Title: Large ribosomal subunit protein eL18 (rpl-18), Caenorhabditis elegans [O45946]

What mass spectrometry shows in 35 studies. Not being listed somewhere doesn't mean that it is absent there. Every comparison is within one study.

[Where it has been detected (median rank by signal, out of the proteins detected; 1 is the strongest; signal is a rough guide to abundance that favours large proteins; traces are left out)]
- adult worm | #16 of 2100 (1 study)
- whole worm | #17 of 1400 (1 study)
- gonad | #25 of 2500 (1 study)
- embryo | #25 of 1900 (1 study)
- whole body | #41 of 4900 (10 studies, middle half 29 to 98)
- intestine | #36 of 2100 (1 study)
- larva | #46 of 3300 (1 study)
- whole organism | #76 of 4100 (6 studies, 30 to 100)
- germline | #35 of 720 (1 study)
- L4 larva | #82 of 3800 (2 studies, 39 to 120)
- gravid adult | #100 of 3400 (1 study)
- whole animal | #130 of 4700 (4 studies, 20 to 410)
- dauer larva | #170 of 3100 (1 study)
- young adult | #220 of 3000 (4 studies, 110 to 440)

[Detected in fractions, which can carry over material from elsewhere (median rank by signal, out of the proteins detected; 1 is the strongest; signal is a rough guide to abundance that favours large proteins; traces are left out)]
- L4 larva, mitochondria | #9 of 5900 (1 study)
- whole animal, polysomes | #20 of 2900 (1 study)
- whole animal, insoluble fraction | #45 of 3900 (1 study)
- whole-animal lysate, insoluble fraction | #64 of 2700 (1 study)
- whole-animal lysate, soluble fraction | #88 of 4000 (1 study)
- larva, soluble fraction | #76 of 790 (1 study)

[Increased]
- L3 larvae (exiting dauer) vs dauer larvae, in whole daf-2(e1370) mutant Caenorhabditis elegans larvae: 3.3× (n=3)
- added Hsp16.2 vs no added chaperone, in insoluble fraction of lysate from non-synchronized hsp-17 deletion Caenorhabditis elegans heated at 37 °C: 3.5× (n=4)

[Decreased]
- adult day 10 vs adult day 1, in single whole adult Caenorhabditis elegans worms: 4.4× (n=10)
- adult day 5 vs adult day 1, in single whole adult Caenorhabditis elegans worms: 4.7× (n=11)
- day 6 vs day 0, wild type, in insoluble protein aggregates from Caenorhabditis elegans: 1.7× (n=3)
- day 5 vs day 1 of adulthood, wild type, in whole adult C. elegans worms: 2× (n=4)
- day 15 vs day 1 of adulthood, wild type, in whole adult C. elegans worms: 3.3× (n=4)
- daf-2(e1370) vs wild type, both at day 15 of adulthood, in whole adult C. elegans worms: 2× (n=4)
- tif-1A RNAi vs control RNAi at adult day 12, in whole adult Caenorhabditis elegans worms fed E. coli HT115: 2.1× (n=5)
- adult day 12 vs adult day 2, both control RNAi, in whole adult Caenorhabditis elegans worms fed E. coli HT115: 2.4× (n=5)

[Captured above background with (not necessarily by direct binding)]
- SUT-1::GFP pull-down vs control beads, RNase-treated extract, in anti-GFP pull-downs from RNase-treated embryo extracts of C. elegans expressing SUT-1::GFP: 6.2× (n=3)